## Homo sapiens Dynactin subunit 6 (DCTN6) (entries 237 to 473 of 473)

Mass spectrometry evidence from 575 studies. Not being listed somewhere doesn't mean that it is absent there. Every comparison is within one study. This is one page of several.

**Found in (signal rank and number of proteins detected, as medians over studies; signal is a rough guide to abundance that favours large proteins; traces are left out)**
• A549-ACE2 cells (Homo sapiens with Severe acute respiratory syndrome-related coronavirus): #3300 of 5700 (1 study)
• HEK293 Flp-In cells: #4000 of 8400 (1 study)
• peripheral blood mononuclear cells: #3400 of 6100 (4 studies, 1500 to 4000)
• HEK293A cells: #2900 of 4400 (1 study)
• T24 cells: #3300 of 5700 (3 studies, 910 to 4100)
• TEX cells: #3600 of 6800 (1 study)
• T-REx-293 cells: #4200 of 8900 (1 study)
• SET-2 cells: #3400 of 5900 (1 study)
• SH-SY5Y cells: #3900 of 7500 (11 studies, middle half 3400 to 4100)
• SK-MEL-2 cells: #3600 of 6600 (1 study)
• PANC-1 cells: #3600 of 6600 (5 studies, 1400 to 4400)
• Kasumi-1 cells: #3200 of 5000 (2 studies, 2800 to 3500)
• MCF-7 cells: #3900 of 7400 (9 studies, middle half 2800 to 4100)
• T47D cells: #3600 of 6400 (2 studies, 3500 to 3700)
• iPSC-derived retinal pigment epithelium: #3900 of 7600 (1 study)
• cancer cell lines: #3800 of 6900 (2 studies, 3100 to 4400)
• medulloblastoma: #4000 of 7700 (2 studies, 2800 to 5200)
• myotubes: #3100 of 4800 (1 study)
• heart: #3000 of 4200 (1 study)
• Calu-3 cells (Homo sapiens with Severe acute respiratory syndrome coronavirus 2): #3900 of 7400 (4 studies, 2700 to 4900)
• PSN1 cells: #4300 of 8900 (1 study)
• cortical organoids: #3200 of 4800 (3 studies, 2000 to 3200)
• K562 cells: #3800 of 7000 (15 studies, middle half 2900 to 3900)
• left atrium: #3300 of 5300 (1 study)
• RKO cells: #3900 of 7100 (4 studies, 3600 to 4300)
• SK-MEL-239 cells: #3100 of 4700 (1 study)
• Huh7 xenograft tumor (Homo sapiens with Mus musculus): #3100 of 4400 (1 study)
• SEM cells: #4200 of 8100 (1 study)
• LNCaP AI cells: #3800 of 6700 (1 study)
• A549-ACE2 cells: #3600 of 6000 (2 studies, 3200 to 4000)
• THP-1 cells: #3600 of 6100 (7 studies, 2400 to 4200)
• ovarian tumor: #4000 of 7300 (3 studies, 3800 to 5100)
• SW480 cells: #4100 of 7900 (5 studies, 1500 to 5100)
• colorectal tumor: #4200 of 8000 (2 studies, 2000 to 6400)
• HPAF-II cells: #3300 of 4900 (1 study)
• THP-1 cells (Homo sapiens with Semliki Forest virus): #3300 of 4900 (1 study)
• BE(2)-C cells: #4000 of 7400 (1 study)
• A549-ACE2 cells (Homo sapiens with Severe acute respiratory syndrome coronavirus 2): #3600 of 6000 (2 studies, 3300 to 4000)
• iPSC-derived astrocytes: #3900 of 6900 (3 studies, 3000 to 4400)
• HFFF-TERT fibroblasts: #3900 of 6900 (2 studies, 3400 to 4400)
• A549 cells (Homo sapiens with Influenza B virus): #3400 of 5300 (1 study)
• HEL92.1.7 cells: #3600 of 5800 (1 study)
• RS4;11 cells: #3600 of 5800 (1 study)
• dermal microvascular endothelial cells: #3900 of 6700 (2 studies, 3200 to 4500)
• embryonic stem cells: #4300 of 8100 (4 studies, 3200 to 4600)
• GP2d cells: #3700 of 6200 (1 study)
• osteosarcoma cells: #4000 of 7100 (1 study)
• SIG-M5 cells: #3600 of 5800 (1 study)
• HFF-1 cells (Homo sapiens with Human betaherpesvirus 5): #3400 of 5100 (1 study)
• OCI-Ly1 cells: #4200 of 7900 (1 study)
• Ramos cells: #3900 of 6700 (2 studies, 3400 to 4300)
• 293T cells (Homo sapiens with Severe acute respiratory syndrome coronavirus 2): #4100 of 7600 (1 study)
• colorectal cancer organoids: #3800 of 6400 (1 study)
• Huh7 cells (Homo sapiens with Severe acute respiratory syndrome coronavirus 2): #3700 of 5900 (2 studies, 2700 to 4600)
• cardiac organoids: #3400 of 5100 (2 studies, 2300 to 4600)
• MCF7 and T47D cells: #4100 of 7400 (1 study)
• iPSC-derived endothelial cells: #3900 of 6700 (1 study)
• BT-549 cells: #4100 of 7200 (2 studies, 4000 to 4200)
• prostate cancer cells: #4700 of 9600 (1 study)
• liver sinusoidal endothelial cells: #4000 of 6800 (1 study)
• LM2 cells: #4100 of 7400 (1 study)
• pancreatic islets: #3500 of 5200 (2 studies, 2400 to 4600)
• lentoid bodies: #4500 of 8700 (1 study)
• LNCaP cells: #4200 of 7700 (2 studies, 4100 to 4300)
• pleura: #3600 of 5500 (1 study)
• SKOV3-IP1 cells: #3800 of 6300 (1 study)
• HFFF2 cells: #4000 of 6700 (1 study)
• CD34+ hematopoietic stem/progenitor cells: #4000 of 7000 (1 study)
• A-498 cells: #4200 of 7400 (1 study)
• HT-29 cells: #4400 of 8300 (4 studies, 3800 to 4900)
• HFFF-TERT fibroblasts (Homo sapiens with Vaccinia virus): #4000 of 6900 (2 studies, 3600 to 4500)
• AsPC-1 cells: #4000 of 6700 (1 study)
• Merkel cell carcinoma xenograft tumor (Homo sapiens with Mus musculus): #5000 of 11000 (1 study)
• 293T cells: #4200 of 7600 (1 study)
• iPSC-derived macrophages: #3600 of 5300 (3 studies, 2100 to 3600)
• OCI-AML2 cells: #3800 of 6100 (1 study)
• U1 cells (Homo sapiens with Human immunodeficiency virus 1): #3900 of 6400 (1 study)
• mesangial cells: #4000 of 6800 (1 study)
• induced pluripotent stem cells: #4300 of 7900 (9 studies, middle half 3300 to 5100)
• placenta barrier model: #4100 of 7000 (1 study)
• MM6 cells: #3800 of 5900 (1 study)
• HL-60 cells: #3700 of 5500 (2 studies, 3500 to 3800)
• TT cells: #4400 of 8100 (1 study)
• JJN-3 cells: #4500 of 8400 (1 study)
• MV4-11 cells: #4200 of 7000 (4 studies, 2500 to 4600)
• MDA-MB-468 cells: #5100 of 11000 (1 study)
• glioblastoma cells: #4200 of 7200 (3 studies, 2800 to 5100)
• Hep3B2.1-7 cells: #4000 of 6600 (1 study)
• U937 cells: #4000 of 6400 (3 studies, 1200 to 4000)
• choroid plexus organoids: #4000 of 6300 (1 study)
• KG-1a cells: #3900 of 6000 (1 study)
• Calu-3 cells: #4300 of 7400 (2 studies, 3700 to 4900)
• fibroblasts: #4300 of 7300 (3 studies, 3200 to 4400)
• NCI-H929 cells: #4600 of 8500 (1 study)
• K029A cells: #4100 of 6600 (1 study)
• RC-K8 cells: #4400 of 7800 (1 study)
• VCaP cells: #4200 of 7100 (1 study)
• HMC3 cells: #4500 of 8100 (2 studies, 4100 to 5000)
• BJ-5ta cells: #4000 of 6400 (1 study)
• VL-17A cells: #3900 of 6100 (1 study)
• A673 cells: #4000 of 6300 (1 study)
• KM12SM cells: #4100 of 6700 (1 study)
• A549 cells (Homo sapiens with Human adenovirus C serotype 5): #3800 of 5600 (1 study)
• Huh7 cells: #4400 of 7600 (7 studies, 2800 to 5600)
• Huh7 cells (Homo sapiens with SARS coronavirus): #4100 of 6500 (1 study)
• DKFZ-BT66 cells: #3800 of 5700 (1 study)
• OVCAR-8 cells: #4000 of 6300 (2 studies, 3900 to 4200)
• HFFF2 cells (Homo sapiens with Human betaherpesvirus 5): #4200 of 6800 (1 study)
• ME-1 cells: #3900 of 5800 (1 study)
• cancer-associated fibroblasts: #4200 of 6700 (2 studies, 3800 to 4500)
• OCI-AML5 cells: #3900 of 5900 (1 study)
• Mono-Mac-6 cells: #4000 of 6000 (1 study)
• MIA PaCa-2 cells: #4000 of 6100 (6 studies, 2200 to 5700)
• PL-21 cells: #3900 of 5700 (1 study)
• EGI-1 cells: #3900 of 5800 (1 study)
• PLB-985 cells: #4000 of 5900 (1 study)
• MEL202 R625G-DEG cells: #4600 of 7900 (1 study)
• gastric cancer cell lines: #4500 of 7500 (1 study)
• fibroblasts (Homo sapiens with Murine respirovirus): #4400 of 7300 (1 study)
• tumor pericytes: #3900 of 5600 (1 study)
• SK-N-BE(2) cells (Homo sapiens with Human alphaherpesvirus 3): #3900 of 5600 (1 study)
• EOL-1 cells: #4000 of 5900 (1 study)
• HPAC cells: #4100 of 6100 (1 study)
• 1321N1 cells: #5400 of 11000 (1 study)
• NB4 cells: #4100 of 6000 (1 study)
• NALM-6 cells: #4700 of 8100 (1 study)
• AML cells: #4200 of 6300 (2 studies, 4100 to 4300)
• RCC4 cells: #4200 of 6300 (1 study)
• MelJuSo cells: #4300 of 6700 (1 study)
• enteroids: #4200 of 6300 (1 study)
• Ishikawa cells: #4400 of 6800 (1 study)
• ARPE-19 cells: #4800 of 8300 (1 study)
• OCI-AML3 cells: #4200 of 6000 (1 study)
• Caco-2 cells (Homo sapiens with Severe acute respiratory syndrome coronavirus 2): #4600 of 7400 (1 study)
• colon goblet cells: #4400 of 6800 (1 study)
• Caco-2 cells: #4600 of 7400 (1 study)
• LS1034 cells: #4800 of 7900 (1 study)
• TIG-3 cells: #4500 of 6700 (1 study)
• MAST109 cells: #5100 of 8700 (1 study)
• adrenal gland: #4400 of 6300 (1 study)
• iPSC-derived cardiac cells: #4600 of 6800 (1 study)
• Huh7 cells (Homo sapiens with MERS coronavirus): #4600 of 6900 (1 study)
• SW620 cells: #4600 of 6800 (3 studies, 3800 to 4700)
• NCI-H1568 cells: #4700 of 7200 (1 study)
• NCI-H660 cells: #5400 of 9500 (1 study)
• renal proximal tubular epithelial cells (Homo sapiens with BK polyomavirus): #4500 of 6400 (1 study)
• KYSE-270 cells: #5100 of 8300 (1 study)
• Mast97 cells: #5300 of 8700 (1 study)
• DAOY cells: #4700 of 7000 (1 study)
• SW1990 cells: #4700 of 7000 (1 study)
• colon organoids: #4900 of 7500 (1 study)
• OPM-2 cells: #5100 of 8100 (1 study)
• medulloblastoma tumor: #5200 of 8300 (1 study)
• KM12C cells: #4700 of 6800 (1 study)
• kidney tubular epithelial cells: #5600 of 9200 (1 study)
• OV81.2 cells: #5000 of 7200 (1 study)
• SU.86.86 cells: #5200 of 7900 (1 study)
• SW1463 cells: #5600 of 8600 (1 study)
• KCNR cells: #5700 of 8700 (1 study)
• LP-1 cells: #5600 of 8100 (1 study)
• D283 Med cells: #6500 of 9600 (1 study)

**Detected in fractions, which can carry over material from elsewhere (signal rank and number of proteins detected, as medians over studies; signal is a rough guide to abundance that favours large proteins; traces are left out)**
• IMR-90 cells, insoluble fraction: #880 of 7300 (1 study)
• iPSC-derived cardiac fibroblast matrix, decellularized extracellular matrix: #950 of 5700 (1 study)
• IMR-90 cells, soluble fraction: #1400 of 7100 (1 study)
• angular gyrus, sarkosyl-insoluble fraction: #1600 of 7500 (1 study)

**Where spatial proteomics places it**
• cytosol: NCI-H1975 cells, NCI-H2009 cells, SGBS preadipocytes

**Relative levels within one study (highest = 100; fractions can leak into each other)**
• foreskin fibroblasts 100, embryoid bodies 66, induced pluripotent stem cells 50
• foreskin fibroblasts 100, embryoid bodies 64, embryonic stem cells 54
• COR-L24 cells 100, TT cells 59, KYSE-270 cells 32, SU.86.86 cells 28
• PLC/PRF/5 cells 100, HLF cells 97, HLE cells 96, SNU-387 cells 90, down to PH5CH-LTm cells 42
• fractions of HEK293T cells: REEP5-positive ER membrane vesicles 100, microsomes 37, whole 32

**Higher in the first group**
• human A549 lung adenocarcinoma cells expressing ACE2 and H2B-mRFP, infected with SARS-CoV-2 | MDM2 knockout vs non-targeting control, both infected with SARS-CoV-2 | 1.7x (n=4)
• human cerebral organoids derived from stem cells | day 25 vs day 0 of differentiation | 1.3x (n=4)
• human cerebral organoids derived from stem cells | day 43 vs day 0 of differentiation | 1.9x (n=4)
• human cerebral organoids derived from stem cells | day 70 vs day 0 of differentiation | 2.2x (n=4)
• human cerebral organoids derived from stem cells | day 120 vs day 0 of differentiation | 2.4x (n=4)
• 10-week cortical organoids differentiated from human induced pluripotent stem cells vs human induced pluripotent stem cells (UCLiOO017-A-1 line) | cortical organoids (IDMA medium) vs undifferentiated iPSCs | quantified only in IDMA organoid (n=3)
• 10-week cortical organoids differentiated from human induced pluripotent stem cells vs human induced pluripotent stem cells (UCLiOO017-A-1 line) | cortical organoids (BrainPhys medium) vs undifferentiated iPSCs | quantified only in BrainPhys organoid (n=3)
• human HCC827 lung adenocarcinoma cells | gefitinib-resistant HCC827/GR vs parental HCC827 | 1.7x (n=3)
• human hTERT RPE-1 retinal pigment epithelial cells | ionizing radiation-induced senescence vs proliferating cells | 1.6x (n=4)
• human hiPSC-derived Ngn2-induced neurons vs human hiPSCs | Ngn2-induced neurons (18 days) vs hiPSCs | 3.2x (n=2)
• H9 human embryonic stem cells differentiating into induced neurons by NGN2 induction | day 4 vs day 0 of neuronal differentiation | 1.6x (n=2)
• H9 human embryonic stem cells differentiating into induced neurons by NGN2 induction | day 6 vs day 0 of neuronal differentiation | 1.7x (n=2)
• H9 human embryonic stem cells differentiating into induced neurons by NGN2 induction | day 8 vs day 0 of neuronal differentiation | 2.4x (n=2)
• H9 human embryonic stem cells differentiating into induced neurons by NGN2 induction | day 10 vs day 0 of neuronal differentiation | 2.8x (n=2)
• H9 human embryonic stem cells differentiating into induced neurons by NGN2 induction | day 12 vs day 0 of neuronal differentiation | 2.8x (n=2)
• human iPSC-derived NGN2-induced glial-free excitatory neurons (igNeurons) differentiated from iPSCs | 9 days of differentiation vs undifferentiated iPSCs | 3.6x (n=3)
• human iPSC-derived NGN2-induced glial-free excitatory neurons (igNeurons) differentiated from iPSCs | day 40 neurons vs undifferentiated iPSCs | 3.2x (n=3)
• human iPSC-derived cells carrying doxycycline-inducible NGN2, cultured feeder-free | day 7 of neuronal induction vs undifferentiated iPSCs | 2.9x (n=3)
• human iPSC-derived cells carrying doxycycline-inducible NGN2, cultured feeder-free | day 14 of neuronal induction vs undifferentiated iPSCs | 2.4x (n=3)
• human iPSC-derived cardiomyocytes | day 60 vs day 5 of maturation, wild type | 2x (n=3)
• human iPSC-derived cardiomyocytes | day 60 vs day 5 of maturation, cTnC D65A mutant | 1.7x (n=3)
• human induced pluripotent stem cells differentiated into keratinocytes in culture | day 17 of differentiation vs day 0 | 2.4x (n=5)
• human KOLF2.1J iPSCs differentiated into neurons in culture | day 7 of neuronal differentiation vs undifferentiated iPSCs | 2.6x (n=5)
• human KOLF2.1J iPSCs differentiated into neurons in culture | day 10 of neuronal differentiation vs undifferentiated iPSCs | 3.4x (n=5)
• human KOLF2.1J iPSCs differentiated into neurons in culture | day 14 of neuronal differentiation vs undifferentiated iPSCs | 5.2x (n=5)
• human KOLF2.1J iPSCs differentiated into neurons in culture | day 21 of neuronal differentiation vs undifferentiated iPSCs | 5x (n=5)
• human KOLF2.1J iPSCs differentiated into neurons in culture | day 28 of neuronal differentiation vs undifferentiated iPSCs | 3.4x (n=5)
• human Ff-I01 iPSCs differentiated into hepatocyte-like cells in 2D culture | day 4 of differentiation vs day 0 iPSCs | 1.5x (n=2)
• human K562 cells stably transduced with a lentiviral vector | LIN28A overexpression vs empty vector | 1.8x (n=3)
• left ventricular myocardial tissue of human adults | aortic valve stenosis vs mitral valve regurgitation | 2x (n=17)
• human MCF-7 breast cancer cells | FGF2 (24 h) vs control | 1.9x (n=3)
• primary human myotubes differentiated in culture from skeletal muscle myoblasts in serum-free medium | IGF1 supplementation vs none, day 8 of differentiation | 1.9x (n=4)
• primary human myotubes differentiated in culture from skeletal muscle myoblasts in serum-free medium | IGF1 supplementation vs none, day 9 of differentiation | 1.6x (n=4)
• primary human myotubes differentiated in culture from skeletal muscle myoblasts in serum-free medium | IGF1 supplementation vs none, day 10 of differentiation | 2.3x (n=4)
• human ReNcell neural stem cells differentiated into neurons | day 8 vs day 0 of neuronal induction, 2D culture | 1.4x (n=2)
• human ReNcell neural stem cells differentiated into neurons | day 18 vs day 0 of neuronal induction, 2D culture | 1.5x (n=2)
• human RPE1 cells arrested in G1 with palbociclib | palbociclib alone (enlarged) vs palbociclib plus Torin1 for 6 days | 1.3x (n=3)
• human SH-SY5Y neuroblastoma cells | differentiated vs undifferentiated, wild type | 3x (n=3)
• human SKBR3 cells | 10-fold excess cysteine vs complete medium (24 h) | 1.5x (n=3)

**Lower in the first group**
• human 22Rv1 prostate cancer cells vs human RWPE-1 benign prostate epithelial cells | 22Rv1 prostate cancer cells vs benign RWPE-1 cells, both in MEM | 1.7x (n=3)
• patient-derived GNS166 glioma stem cells cultured as adherent neural stem cell cultures | 5 µM FRB44 vs untreated | 2.4x (n=4)
• human FreeStyle 293-F (HEK293) suspension cells | AAV5 triple transfection (72 h) vs mock transfection | 1.8x (n=3)
• human Huh7.5 hepatoma cells transduced with lentivirus | Zika virus infection vs mock, in empty-vector control cells | quantified only in control mock (n=4)
• human Huh7.5 hepatoma cells transduced with lentivirus | dengue virus 2 infection vs mock, in empty-vector control cells | quantified only in control mock (n=5)
• human induced pluripotent stem cells 201B7 vs human dermal fibroblasts HDF1388 in culture | iPSC 201B7 vs parental dermal fibroblasts | 2.1x (n=3)
• human U251 glioblastoma cells under continuous temozolomide treatment | temozolomide for 6 days vs untreated | 1.5x (n=5)
• tissue-engineered human veins | reconditioning with whole blood vs decellularized | 1.4x (n=15)

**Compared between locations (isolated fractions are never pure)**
• Homo sapiens CD4+ T cells | nucleus vs cytosol, resting cells | 2.7x lower (n=3)
• Homo sapiens CD4+ T cells | membrane/organelle fraction vs cytosol, resting cells | 2.9x lower (n=3)
• cortical brain tissue of healthy adult humans | isolated cerebral vessels vs bulk cortical tissue | 5x lower (n=4)
• Homo sapiens | fibroblasts vs iPSCs | 2x higher (n=3)
• Homo sapiens | foreskin fibroblasts vs H9 embryonic stem cells | 1.5x higher (n=3)
• Homo sapiens | foreskin fibroblasts vs HS980 embryonic stem cells | 1.9x higher (n=3)
• Homo sapiens HEK293F cells | nuclear fraction vs cytoplasmic fraction | 1.9x lower (n=4)
• Homo sapiens | hepatic stellate cells vs hepatocytes | 4.3x higher (n=3)
• Homo sapiens | HUVECs vs iPSCs | 2.7x higher (n=3)
• human neural stem cells | nucleus vs whole cell input | 1.7x lower (n=4)
• human neural stem cells | nucleus vs cytosol | 2x lower (n=4)
• Homo sapiens | hSYN1::dTomato+ neurons vs SOX2::EGFP+ progenitors at day 40 | 1.6x higher (n=3)
• Homo sapiens | hSYN1::dTomato+ neurons vs SOX2::EGFP+ progenitors at day 60 | 1.4x higher (n=3)
• Homo sapiens | hSYN1::dTomato+ neurons vs SOX2::EGFP+ progenitors at day 90 | 1.3x higher (n=3)
• Homo sapiens | skull vs pelvis | 1.6x higher (n=15)

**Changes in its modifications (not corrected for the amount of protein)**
• K178 acetylation (O00399): human HAP1 cells | HDAC3 knockout with catalytically inactive HDAC3 vs wild type | 1.4x lower (n=3)
• T186 phosphorylation (O00399): human PANC-1 pancreatic carcinoma cells | vvDD-IL2 vaccinia virus infection vs mock | 2x lower (n=4)
• T186 phosphorylation (O00399): human RPE-1 retinal pigment epithelial cells | DYRK1A(WT)-SFB overexpression vs parental | 2.3x lower (n=4)
• T186 phosphorylation (O00399): human RPE-1 retinal pigment epithelial cells | kinase-dead DYRK1A(K188R)-SFB vs wild-type DYRK1A-SFB overexpression | 3x higher (n=4)